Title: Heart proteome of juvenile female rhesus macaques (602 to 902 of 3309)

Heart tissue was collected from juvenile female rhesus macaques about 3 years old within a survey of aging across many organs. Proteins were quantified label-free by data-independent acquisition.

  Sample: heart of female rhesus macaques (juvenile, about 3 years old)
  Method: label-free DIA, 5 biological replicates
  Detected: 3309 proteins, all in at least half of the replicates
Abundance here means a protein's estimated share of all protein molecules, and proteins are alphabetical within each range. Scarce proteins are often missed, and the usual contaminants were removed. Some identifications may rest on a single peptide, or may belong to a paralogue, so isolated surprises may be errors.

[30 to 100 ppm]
gene_or_accession,protein
A0A1D5Q082,
A0A1D5Q138,
A0A1D5Q2L0,
A0A1D5Q2R6,Purine rich element binding protein A
A0A1D5Q3R9,
A0A1D5Q4F5,
A0A1D5Q4F9,
A0A1D5Q507,
A0A1D5Q5N1,
A0A1D5Q5N4,
A0A1D5QDQ9,
A0A1D5QG92,
A0A1D5QKD0,
A0A1D5QR26,
A0A1D5QS65,
A0A1D5QSH8,MICOS complex subunit MIC13
A0A1D5QUI1,
A0A1D5QUX5,
A0A1D5QVT3,
A0A1D5QWN7,
A0A1D5R005,
A0A1D5R0K1,
A0A1D5R0R4,
A0A1D5R0U8,
A0A1D5R1M9,S-phase kinase-associated protein 1
A0A1D5R848,
A0A1D5R894,
A0A1D5R901,
A0A1D5R913,
A0A1D5RAX2,
A0A1D5RBQ9,
A0A1D5RDE7,
A0A1D5REJ0,
A0A1D5REY6,
A0A1D5RFU2,
A0A1D5RIU6,
A0A1D5RJN2,
A0A1D5RK31,
A2M,Alpha-2-macroglobulin
AASS,"Alpha-aminoadipic semialdehyde synthase, mitochondrial"
ABHD10,"Palmitoyl-protein thioesterase ABHD10, mitochondrial"
ACO1,Cytoplasmic aconitate hydratase
ACOT9,Acyl-CoA thioesterase 9
ACSS3,"Acyl-CoA synthetase short-chain family member 3, mitochondrial"
ACY1,Aminoacylase-1
ADIPOQ,"Adiponectin, C1Q and collagen domain containing"
ADSSL1,Adenylosuccinate synthetase isozyme 1
AHCY,Adenosylhomocysteinase
AKAP12,A-kinase anchoring protein 12
AKR1A1,Aldo-keto reductase family 1 member A1
ALDH3A2,Aldehyde dehydrogenase
ALDH9A1,4-trimethylaminobutyraldehyde dehydrogenase
ANK2,Ankyrin 2
ANK3,Ankyrin 3
ANP32A,Acidic leucine-rich nuclear phosphoprotein 32 family member
APOOL,MICOS complex subunit
ARHGDIB,Rho GDP dissociation inhibitor beta
ARPC3,Actin-related protein 2/3 complex subunit 3
ASAH1,Acid ceramidase
B2KKJ1,SLC25A12
BAG3,BAG family molecular chaperone regulator 3
BCAT2,Branched-chain-amino-acid aminotransferase
BCKDHB,3-methyl-2-oxobutanoate dehydrogenase (2-methylpropanoyl-transferring)
BGN,Biglycan
BLVRA,Biliverdin reductase A
C14H11orf91,CD59 glycoprotein
C4B,Complement C4-B preproprotein
C7orf44,Cytochrome c oxidase assembly factor 1 homolog
CAPN1,Calpain-1 catalytic subunit
CAPN2,Calpain-2 catalytic subunit
CCS,Copper chaperone for superoxide dismutase
CCT7,T-complex protein 1 subunit eta
CDC37,Hsp90 co-chaperone Cdc37
CDC42,Cell division control protein 42 homolog
CHCHD7,Coiled-coil-helix-coiled-coil-helix domain-containing protein 7
CLIC4,Chloride intracellular channel protein
CLTC,Clathrin heavy chain
CMBL,Carboxymethylenebutenolidase homolog
CMPK1,UMP-CMP kinase
COA6,Cytochrome c oxidase assembly factor 6 homolog
COQ3,"Ubiquinone biosynthesis O-methyltransferase, mitochondrial"
COQ9,Ubiquinone biosynthesis protein
CORO1B,Coronin
COX20,"Cytochrome c oxidase assembly protein COX20, mitochondrial"
CYP8B1,Cytochrome P450 family 8 subfamily B member 1
D2HGDH,"D-2-hydroxyglutarate dehydrogenase, mitochondrial"
DAZAP1,Cold-inducible RNA-binding protein
DBI,Acyl-CoA-binding protein
DBT,Dihydrolipoamide acetyltransferase component of pyruvate dehydrogenase complex
DCTN2,Dynactin subunit 2
DDX17,RNA helicase
DHRS1,Dehydrogenase/reductase SDR family member 1
DNAJA2,DnaJ homolog subfamily A member 2
DNM1L,Dynamin-1-like protein
DNM2,Dynamin-2
DNPEP,Aspartyl aminopeptidase
DRB,MHC class II antigen
DTNA,Dystrobrevin
EGK_00189,phosphopyruvate hydratase
EGK_00315,MICOS complex subunit MIC10
EGK_02109,Nidogen-1
EGK_03765,Integrin alpha-7
EGK_03970,"Acyl-CoA synthetase short-chain family member 3, mitochondrial"
EGK_04781,Tensin-1
EGK_05014,Low molecular weight phosphotyrosine protein phosphatase
EGK_05707,Ig-like domain-containing protein
EGK_05904,Large ribosomal subunit protein bL21m
EGK_06622,E3 ubiquitin-protein ligase TRIM21
EGK_07765,Cytochrome c
EGK_08198,Myosin-2
EGK_08613,Carbonic anhydrase
EGK_09552,Myomesin-1
EGK_11856,"Methylcrotonoyl-CoA carboxylase subunit alpha, mitochondrial"
EGK_14352,IQ and AAA domain-containing protein 1-like
EGK_14448,Peptidyl-prolyl cis-trans isomerase
EGK_14701,RNA helicase
EGK_14775,(3R)-3-hydroxyacyl-CoA dehydrogenase
EGK_14778,Small ribosomal subunit protein uS13
EGK_14818,Ribosomal protein
EGK_16080,Peptidyl-prolyl cis-trans isomerase
EGK_18824,Glutathione reductase
EGK_19091,Carbonic anhydrase
EGK_19777,"ATP-dependent RNA helicase SUPV3L1, mitochondrial"
EGK_21311,Thymosin beta-4
ERICH4,2-oxoisovalerate dehydrogenase subunit alpha
F1D884,Anti-quaternary epitope monoclonal antibody heavy chain
F6QN17,
F6QN95,
F6QY71,
F6R3N5,
F6R8C7,
F6S4I0,
F6T9P0,
F6UC36,
F6UFR3,
F6WA43,Uncharacterized protein
F6Y7M3,
F6Z2X9,
F6ZCC4,
F7AK82,
F7BS81,
F7CSP8,
F7CZD6,
F7EF31,
F7EGP4,
F7FEL4,
F7FQN1,
F7FXC0,
F7GNS6,
F7GWS5,
F7HGE0,
F7HHF9,26S proteasome regulatory subunit 4
F7HQD3,
F7HTX7,
F7HUG3,
FAM162A,Protein FAM162A
FAM83D,DEAH-box helicase 35
FKBP2,peptidylprolyl isomerase
FOXRED1,FAD-dependent oxidoreductase domain-containing protein 1
FRMPD1,FERM and PDZ domain-containing protein 1
G7MS41,
G7MXQ7,
G7NGU1,
GBE1,"1,4-alpha-glucan-branching enzyme"
GDI1,Rab GDP dissociation inhibitor
GET1,Guided entry of tail-anchored proteins factor 1
GLG1,Golgi apparatus protein 1
GLRX5,"Glutaredoxin-related protein 5, mitochondrial"
GOLGB1,Golgin B1
GPD2,Glycerol-3-phosphate dehydrogenase
GPT,Alanine aminotransferase 1
GPX1,Glutathione peroxidase
GPX3,Glutathione peroxidase
GRPEL1,GrpE protein homolog
GSTM2,Glutathione S-transferase
GSTO1,Glutathione S-transferase omega
H2AZ1,Histone H2A
H2BC5,Histone H2B
H9H302,Immunoglobulin lambda variable 3-9
HDHD5,Haloacid dehalogenase-like hydrolase domain-containing 5
HINT1,Histidine triad nucleotide-binding protein 1
HMGCL,"Hydroxymethylglutaryl-CoA lyase, mitochondrial"
HNRNPD,Heterogeneous nuclear ribonucleoprotein D0
HNRNPU,Heterogeneous nuclear ribonucleoprotein U
HSD17B4,Peroxisomal multifunctional enzyme type 2
HSPA5,Endoplasmic reticulum chaperone BIP
HSPB3,Heat shock protein beta-3
HSPCA,"Heat shock 90kDa protein 1, alpha"
I2CYY2,
IAH1,Isoamyl acetate-hydrolyzing esterase 1 homolog
IMPA1,Inositol-1-monophosphatase
JAM3,Junctional adhesion molecule C
LOC706634,glutathione transferase
LOC706710,Large ribosomal subunit protein mL62
LRRC47,Leucine-rich repeat-containing protein 47
LTA4H,Leukotriene A(4) hydrolase
MARC2,Mitochondrial amidoxime reducing component 2
MCEE,"Methylmalonyl-CoA epimerase, mitochondrial"
MLYCD,"Malonyl-CoA decarboxylase, mitochondrial"
MMUT,"Methylmalonyl-CoA mutase, mitochondrial"
MRPL46,Large ribosomal subunit protein mL46
MRPS23,Small ribosomal subunit protein mS23
MRRF,"Ribosome-recycling factor, mitochondrial"
MTX2,Metaxin-2
MYL11,Myosin light chain 11
MYL12A,Myosin light chain 12B
MYO1C,Unconventional myosin-Ic
NAP1L4,Nucleosome assembly protein 1 like 4
NCEH1,Neutral cholesterol ester hydrolase 1
ND6,NADH-ubiquinone oxidoreductase chain 6
NDRG4,Protein NDRG4
NIBAN1,Niban apoptosis regulator 1
NIT2,Omega-amidase NIT2
PABPC4,Polyadenylate-binding protein
PACSIN3,Protein kinase C and casein kinase substrate in neurons 3
PAFAH1B1,Platelet-activating factor acetylhydrolase IB subunit alpha
PALLD,Palladin
PCBP2,Poly(rC) binding protein 2
PCCA,"Propionyl-CoA carboxylase alpha chain, mitochondrial"
PCCB,"Propionyl-CoA carboxylase beta chain, mitochondrial"
PDCD6IP,Programmed cell death 6-interacting protein
PDPR,"Pyruvate dehydrogenase phosphatase regulatory subunit, mitochondrial"
PECR,Peroxisomal trans-2-enoyl-CoA reductase
PIP5K1C,Phosphatidylinositol-4-phosphate 5-kinase type 1 gamma
PLIN4,Perilipin 4
PNPT1,"Polyribonucleotide nucleotidyltransferase 1, mitochondrial"
PPOX,Protoporphyrinogen oxidase
PPP1CB,Serine/threonine-protein phosphatase
PPP1R7,Protein phosphatase 1 regulatory subunit 7
PREP,Prolyl endopeptidase
PRKACB,cAMP-dependent protein kinase
PRKAR1B,Protein kinase cAMP-dependent type I regulatory subunit beta
PSMA1,Proteasome subunit alpha type
PSMA4,Proteasome subunit alpha type
PSMB4,Proteasome subunit beta
PSMB7,Proteasome subunit beta
PSMC4,26S proteasome regulatory subunit 6B
PTPA,Serine/threonine-protein phosphatase 2A activator
PYCR3,Elongation factor 1-delta
QDPR,Dihydropteridine reductase
RAB11B,small monomeric GTPase
RAB2A,small monomeric GTPase
RAB35,Ras-related protein Rab-35
RAB7A,Ras-related protein Rab-7a
RAD23B,UV excision repair protein RAD23
REEP5,Receptor expression-enhancing protein
RETSAT,"All-trans-retinol 13,14-reductase"
RPL13,60S ribosomal protein L13
RPL29,60S ribosomal protein L29
RPL6,60S ribosomal protein L6
RPL8,Large ribosomal subunit protein uL2
RPLP1,Large ribosomal subunit protein P1
RPN1,Dolichyl-diphosphooligosaccharide--protein glycosyltransferase subunit 1
RPS13,Small ribosomal subunit protein uS15
RRAS,RAS related
RTN3,Reticulon
RTN4,Reticulon
RTN4IP1,"NAD(P)H oxidoreductase RTN4IP1, mitochondrial"
S100A10,Protein S100-A10
SAR1B,small monomeric GTPase
SBF1,SET binding factor 1
SCO1,"Protein SCO1 homolog, mitochondrial"
SERPINA3,Alpha-1-antichymotrypsin
SLC25A20,Mitochondrial carnitine/acylcarnitine carrier protein
SLC25A23,Solute carrier family 25 member 23
SLC2A4,"Solute carrier family 2, facilitated glucose transporter member 4"
SMCHD1,Structural maintenance of chromosomes flexible hinge domain-containing protein 1
SNX3,Sorting nexin-3
SOD3,Superoxide dismutase [Cu-Zn]
SQOR,"Sulfide:quinone oxidoreductase, mitochondrial"
STIP1,Stress-induced-phosphoprotein 1
STOML3,Stomatin like 3
SYNPO,Synaptopodin isoform B
TAGLN,Transgelin
TBC1D13,TBC1 domain family member 13
TFAM,"Transcription factor A, mitochondrial"
TGFBI,Transforming growth factor-beta-induced protein ig-h3
THEM4,Acyl-coenzyme A thioesterase THEM4
TIMM10,Mitochondrial import inner membrane translocase subunit
TIMM9,Mitochondrial import inner membrane translocase subunit
TLN1,Talin 1
TLN2,Talin 2
TMED4,Transmembrane emp24 domain-containing protein 4
TMED9,Transmembrane emp24 domain-containing protein 9
TMEM11,Transmembrane protein 11
TMEM198,Transmembrane protein 198
TNS1,Tensin 1
TOMM20,Mitochondrial import receptor subunit TOM20 homolog
TPT1,Translationally-controlled tumor protein
TRAPPC5,Trafficking protein particle complex subunit 5
TRNT1,"CCA tRNA nucleotidyltransferase 1, mitochondrial"
TXNRD2,thioredoxin-disulfide reductase (NADPH)
UBE2L3,E2 ubiquitin-conjugating enzyme
UBE2O,(E3-independent) E2 ubiquitin-conjugating enzyme
UGP2,UTP--glucose-1-phosphate uridylyltransferase
USP11,ubiquitinyl hydrolase 1
VPS35,VPS35 retromer complex component
VTN,Vitronectin
YWHAB,14-3-3 protein beta/alpha
ZADH2,15-oxoprostaglandin 13-reductase
ZYX,Zyxin